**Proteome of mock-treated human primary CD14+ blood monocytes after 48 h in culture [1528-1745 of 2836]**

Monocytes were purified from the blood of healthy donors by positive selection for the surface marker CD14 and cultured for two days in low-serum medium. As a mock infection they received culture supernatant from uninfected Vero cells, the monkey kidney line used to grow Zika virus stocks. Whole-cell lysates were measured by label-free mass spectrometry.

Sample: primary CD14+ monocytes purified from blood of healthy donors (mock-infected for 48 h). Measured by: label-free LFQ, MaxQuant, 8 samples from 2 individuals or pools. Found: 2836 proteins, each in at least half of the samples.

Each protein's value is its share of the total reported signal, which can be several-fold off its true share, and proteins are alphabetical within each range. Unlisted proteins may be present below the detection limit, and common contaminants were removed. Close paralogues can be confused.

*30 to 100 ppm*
symbol	protein name
AAAS	Aladin
AARS1	Alanine--tRNA ligase, cytoplasmic
ABCB10	ATP-binding cassette sub-family B member 10, mitochondrial
ABCD1	ATP-binding cassette sub-family D member 1
ACAD10	Acyl-CoA dehydrogenase family member 10
ACADSB	Short/branched chain specific acyl-CoA dehydrogenase, mitochondrial
ACO1	Cytoplasmic aconitate hydratase
ACOT8	Acyl-coenzyme A thioesterase 8
ACP1	Low molecular weight phosphotyrosine protein phosphatase
ACTBL2	Beta-actin-like protein 2
ADD1	Alpha-adducin
ADISSP	Adipose-secreted signaling protein
AGO1/AGO3/AGO4	Protein argonaute-1
AKT1	RAC-alpha serine/threonine-protein kinase
ALDH1B1	Aldehyde dehydrogenase X, mitochondrial
ANKFY1	Rabankyrin-5
ANKRD13A	Ankyrin repeat domain-containing protein 13A
AP1G2	AP-1 complex subunit gamma-like 2
AP3D1	AP-3 complex subunit delta-1
ARFIP1	Arfaptin-1
ATP5MK	ATP synthase F(0) complex subunit k, mitochondrial
BASP1	Brain acid soluble protein 1
BCCIP	BRCA2 and CDKN1A-interacting protein
BCKDK	Branched-chain alpha-ketoacid dehydrogenase kinase
BDH1	D-beta-hydroxybutyrate dehydrogenase, mitochondrial
BIN2	Bridging integrator 2
BZW2	eIF5-mimic protein 1
C5AR1	C5a anaphylatoxin chemotactic receptor 1
CCDC150	Coiled-coil domain-containing protein 150
CD48	CD48 antigen
CDK5RAP3	CDK5 regulatory subunit-associated protein 3
CHMP1B	Charged multivesicular body protein 1b
CHMP2A	Charged multivesicular body protein 2a
CNOT1	CCR4-NOT transcription complex subunit 1
CNPY2	Protein canopy homolog 2
COMMD2	COMM domain-containing protein 2
COMMD4	COMM domain-containing protein 4
COPS3	COP9 signalosome complex subunit 3
COX7A2	Cytochrome c oxidase subunit 7A2, mitochondrial
CPOX	Oxygen-dependent coproporphyrinogen-III oxidase, mitochondrial
CPSF7	Cleavage and polyadenylation specificity factor subunit 7
CRYL1	Lambda-crystallin homolog
CTBP2	C-terminal-binding protein 2
CUL2	Cullin-2
CUL5	Cullin-5
CZIB	CXXC motif containing zinc binding protein
DAD1	Dolichyl-diphosphooligosaccharide--protein glycosyltransferase subunit DAD1
DAGLB	Diacylglycerol lipase-beta
DAZAP1	DAZ-associated protein 1
DDX21	Nucleolar RNA helicase 2
DENND10/DENND10P1	DENN domain-containing protein 10
DNAJB1	DnaJ homolog subfamily B member 1
EIF1AX/EIF1AY	Eukaryotic translation initiation factor 1A, X-chromosomal
EIF2AK2	Interferon-induced, double-stranded RNA-activated protein kinase
EIF2B1	Translation initiation factor eIF2B subunit alpha
EIF2B4	Translation initiation factor eIF2B subunit delta
EIF3K	Eukaryotic translation initiation factor 3 subunit K
EIF4A2	Eukaryotic initiation factor 4A-II
EMC2	ER membrane protein complex subunit 2
EMC3	ER membrane protein complex subunit 3
FAF2	FAS-associated factor 2
FAM98B	Protein FAM98B
FCGRT	IgG receptor FcRn large subunit p51
FHAD1	Forkhead-associated domain-containing protein 1
FKBP15	FK506-binding protein 15
FKBP1A	Peptidyl-prolyl cis-trans isomerase FKBP1A
FKBP2	Peptidyl-prolyl cis-trans isomerase FKBP2
FNBP1	Formin-binding protein 1
FNTA	Protein farnesyltransferase/geranylgeranyltransferase type-1 subunit alpha
FUBP3	Far upstream element-binding protein 3
FXR1	RNA-binding protein FXR1
GALE	UDP-glucose 4-epimerase
GALNT2	Polypeptide N-acetylgalactosaminyltransferase 2
GAR1	H/ACA ribonucleoprotein complex subunit 1
GBA1	Lysosomal acid glucosylceramidase
GBP5	Guanylate-binding protein 5
GCDH	Glutaryl-CoA dehydrogenase, mitochondrial
GHITM	Growth hormone-inducible transmembrane protein
GMDS	GDP-mannose 4,6 dehydratase
GNB4	Guanine nucleotide-binding protein subunit beta-4
GOLT1B	Vesicle transport protein GOT1B
GORASP2	Golgi reassembly-stacking protein 2
GRK6	G protein-coupled receptor kinase 6
HACD3	Very-long-chain (3R)-3-hydroxyacyl-CoA dehydratase 3
HARS1	Histidine--tRNA ligase, cytoplasmic
HDAC1	Histone deacetylase 1
HIBADH	3-hydroxyisobutyrate dehydrogenase, mitochondrial
HLA-DQB1	HLA class II histocompatibility antigen, DQ beta 1 chain
HPCAL1/HPCA	Hippocalcin-like protein 1
IFIT1	Antiviral innate immune response effector IFIT1
ITPA	Inosine triphosphate pyrophosphatase
KIF13B	Kinesin-like protein KIF13B
LAMP2	Lysosome-associated membrane glycoprotein 2
LAMTOR3	Ragulator complex protein LAMTOR3
LILRB4	Leukocyte immunoglobulin-like receptor subfamily B member 4
LNPEP	Leucyl-cystinyl aminopeptidase
LPGAT1	Acyl-CoA:lysophosphatidylglycerol acyltransferase 1
MANF	Mesencephalic astrocyte-derived neurotrophic factor
MAP1S	Microtubule-associated protein 1S
MAP2K2	Dual specificity mitogen-activated protein kinase kinase 2
MAPKAPK3	MAP kinase-activated protein kinase 3
MAPRE2	Microtubule-associated protein RP/EB family member 2
MBNL2/MBNL1/MBNL3	Muscleblind-like protein 2
MCCC1	Methylcrotonoyl-CoA carboxylase subunit alpha, mitochondrial
MFSD10	Major facilitator superfamily domain-containing protein 10
MGAT1	Alpha-1,3-mannosyl-glycoprotein 2-beta-N-acetylglucosaminyltransferase
MOB1A/MOB1B	MOB kinase activator 1A
MRE11	Double-strand break repair protein MRE11
MSH2	DNA mismatch repair protein Msh2
MT-ND5	NADH-ubiquinone oxidoreductase chain 5
MTCH1	Mitochondrial carrier homolog 1
MYO18A	Unconventional myosin-XVIIIa
MYO1E	Unconventional myosin-Ie
NAA15	N-alpha-acetyltransferase 15, NatA auxiliary subunit
NDUFA11	NADH dehydrogenase [ubiquinone] 1 alpha subcomplex subunit 11
NDUFB3	NADH dehydrogenase [ubiquinone] 1 beta subcomplex subunit 3
NIBAN1	Protein Niban 1
NINJ1	Ninjurin-1
NIPSNAP1	Protein NipSnap homolog 1
NIT1	Deaminated glutathione amidase
NLN	Neurolysin, mitochondrial
NRAP	Nebulin-related-anchoring protein
NSDHL	Sterol-4-alpha-carboxylate 3-dehydrogenase, decarboxylating
NUCB1	Nucleobindin-1
NUP107	Nuclear pore complex protein Nup107
NUP43	Nucleoporin Nup43
NUP54	Nucleoporin p54
NUP85	Nuclear pore complex protein Nup85
NUP98	Nuclear pore complex protein Nup98-Nup96
NUTF2	Nuclear transport factor 2
OAS3	2'-5'-oligoadenylate synthase 3
OASL	2'-5'-oligoadenylate synthase-like protein
OAT	Ornithine aminotransferase, mitochondrial
OGFR	Opioid growth factor receptor
OSBPL11	Oxysterol-binding protein-related protein 11
OSTC	Oligosaccharyltransferase complex subunit OSTC
P2RX4	P2X purinoceptor 4
P3H1	Prolyl 3-hydroxylase 1
PABPC4	Polyadenylate-binding protein 4
PABPN1	Polyadenylate-binding protein 2
PARP9	Protein mono-ADP-ribosyltransferase PARP9
PDP1	[Pyruvate dehydrogenase [acetyl-transferring]]-phosphatase 1, mitochondrial
PDPR	Pyruvate dehydrogenase phosphatase regulatory subunit, mitochondrial
PEA15	Astrocytic phosphoprotein PEA-15
PECAM1	Platelet endothelial cell adhesion molecule
PELP1	Proline-, glutamic acid- and leucine-rich protein 1
PIGK	GPI-anchor transamidase
PIGS	GPI-anchor transamidase component PIGS
PIGT	GPI-anchor transamidase component PIGT
PIK3R4	Phosphoinositide 3-kinase regulatory subunit 4
PITRM1	Presequence protease, mitochondrial
PKN1	Serine/threonine-protein kinase N1
PLA2G7	Platelet-activating factor acetylhydrolase
PLP2	Proteolipid protein 2
PLRG1	Pleiotropic regulator 1
PMPCA	Mitochondrial-processing peptidase subunit alpha
PMPCB	Mitochondrial-processing peptidase subunit beta
PNPT1	Polyribonucleotide nucleotidyltransferase 1, mitochondrial
PPP6R1	Serine/threonine-protein phosphatase 6 regulatory subunit 1
PRPS2	Ribose-phosphate pyrophosphokinase 2
PSMD9	26S proteasome non-ATPase regulatory subunit 9
PTGS1	Prostaglandin G/H synthase 1
PTPRJ	Receptor-type tyrosine-protein phosphatase eta
QDPR	Dihydropteridine reductase
RAB24	Ras-related protein Rab-24
RAB3GAP2	Rab3 GTPase-activating protein non-catalytic subunit
RASGRP2	RAS guanyl-releasing protein 2
RBM8A	RNA-binding protein 8A
RCN1	Reticulocalbin-1
RDX	Radixin
RELA	Transcription factor p65
RIC8A	Chaperone Ric-8A
RIN3	Ras and Rab interactor 3
RNF13	E3 ubiquitin-protein ligase RNF13
RPLP2	Large ribosomal subunit protein P2
RPRD1B	Regulation of nuclear pre-mRNA domain-containing protein 1B
RRAS	Ras-related protein R-Ras
RTCA	RNA 3'-terminal phosphate cyclase
SAR1A	Small COPII coat GTPase SAR1A
SEC23IP	SEC23-interacting protein
SEL1L	Protein sel-1 homolog 1
SH3GLB1	Endophilin-B1
SIDT2	SID1 transmembrane family member 2
SIGLEC9	Sialic acid-binding Ig-like lectin 9
SMAP2	Stromal membrane-associated protein 2
SNRPA	U1 small nuclear ribonucleoprotein A
SNRPB2	U2 small nuclear ribonucleoprotein B''
SNRPE	Small nuclear ribonucleoprotein E
SRSF10	Serine/arginine-rich splicing factor 10
SRSF9	Serine/arginine-rich splicing factor 9
SSR3	Translocon-associated protein subunit gamma
STAT5B	Signal transducer and activator of transcription 5B
STXBP3	Syntaxin-binding protein 3
SUGT1	Protein SGT1 homolog
SUPT5H	Transcription elongation factor SPT5
TAF15	TATA-binding protein-associated factor 2N
TAOK3	Serine/threonine-protein kinase TAO3
TEX10	Testis-expressed protein 10
TFAM	Transcription factor A, mitochondrial
TM9SF4	Transmembrane 9 superfamily member 4
TMED4	Transmembrane emp24 domain-containing protein 4
TMEM167A	Protein kish-A
TP53RK	EKC/KEOPS complex subunit TP53RK
TPMT	Thiopurine S-methyltransferase
TRAP1	Heat shock protein 75 kDa, mitochondrial
TRIP12	E3 ubiquitin-protein ligase TRIP12
TUBA1C	Tubulin alpha-1C chain
TUBG1/TUBG2	Tubulin gamma-1 chain
TXNDC17	Thioredoxin domain-containing protein 17
TXNIP	Thioredoxin-interacting protein
UBE2V1	Ubiquitin-conjugating enzyme E2 variant 1
UCHL5	Ubiquitin carboxyl-terminal hydrolase isozyme L5
UQCRB	Cytochrome b-c1 complex subunit 7
VAV2	Guanine nucleotide exchange factor VAV2
VMP1	Vacuole membrane protein 1
VPS36	Vacuolar protein-sorting-associated protein 36
WDR82	WD repeat-containing protein 82
XPOT	Exportin-T